== Intracellular polar metabolites of human Hs578T breast cancer cells treated with GSK2194069 ==

Hs578T is a mesenchymal-like, triple-negative human breast cancer cell line. Here the cells were exposed for 24 hours to 1 µM GSK2194069, an inhibitor of fatty acid synthase, the enzyme that makes long-chain fatty acids from acetyl-CoA and malonyl-CoA. Intracellular metabolites were extracted in cold methanol and profiled by targeted HILIC mass spectrometry in positive ion mode.

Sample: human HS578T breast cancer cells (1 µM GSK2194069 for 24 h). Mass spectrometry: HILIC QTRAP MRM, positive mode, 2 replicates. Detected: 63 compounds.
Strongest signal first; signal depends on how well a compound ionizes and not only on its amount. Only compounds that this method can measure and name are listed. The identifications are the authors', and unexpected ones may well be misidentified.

Glutathione; Pyroglutamic acid; 4-Hydroxyproline; Leucine; Glutamine; Methionine; CAR 2:0; Tyrosine; Isoleucine; ATP; Alanine; Tryptophan; Serine; Proline; Valine; Asparagine; NAD+; Glycine.
Histidine; ADP; Threonine; Choline; Thiamine; GABA; Carnitine; Pyridoxine; Nicotinamide; Pantothenic acid; Urea; Lysine; Ornithine; Biotin; Acetyl-CoA; NADH; Cytidine; Citrulline.
Inosine; Ethanolamine; Adenine; Guanine; CAR 16:0; beta-Alanine; Malonyl-CoA; CAR 18:0; Sarcosine; CAR 18:1; CAR 14:0; Folic acid; CAR 22:1; CAR 17:0; CAR 20:1; CAR 6:0; CAR 15:0; CAR 14:1.
CAR 1:0; CAR 10:0; CAR 13:0; CAR 17:1; CAR 12:0; CAR 11:0; CAR 12:1; Myristoyl-CoA; Adenosylcobalamin.

Glutathione and pyroglutamic acid lead the list, and 4-hydroxyproline, leucine and glutamine are also among the strongest signals. Long-chain acylcarnitines and myristoyl-CoA give only weak signals. Because each compound ionizes differently, ranks are a rough guide to relative amounts.